**purT Formate-dependent phosphoribosylglycinamide formyltransferase, Pseudomonas putida [Q88MW1]**

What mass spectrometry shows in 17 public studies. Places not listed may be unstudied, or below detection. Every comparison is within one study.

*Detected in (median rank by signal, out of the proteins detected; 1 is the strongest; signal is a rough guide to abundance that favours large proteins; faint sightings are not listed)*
  cultured cells [no. 290 of 2000 (16 studies, middle half 270 to 340)]

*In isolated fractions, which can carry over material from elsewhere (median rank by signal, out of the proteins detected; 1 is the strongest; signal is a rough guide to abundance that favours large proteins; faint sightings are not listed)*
  cultured cells, membranes [no. 300 of 2400 (1 study)]

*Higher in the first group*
  membrane-enriched fraction of cultured Pseudomonas putida BIRD-1 ΔaepXVW mutant cells; 2-aminoethylphosphonate as sole phosphorus source vs low phosphate: 2× (n=3)
  Pseudomonas putida KT2440 CRISPRi strains engineered for isoprenol production; CRISPRi PP_0368+PP_0528+PP_0812 vs control strain: 1.6× (n=3)

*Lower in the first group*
  Pseudomonas putida KT2440 cells; 50 uM PQQ vs DMSO, start-phase culture: 2× (n=4)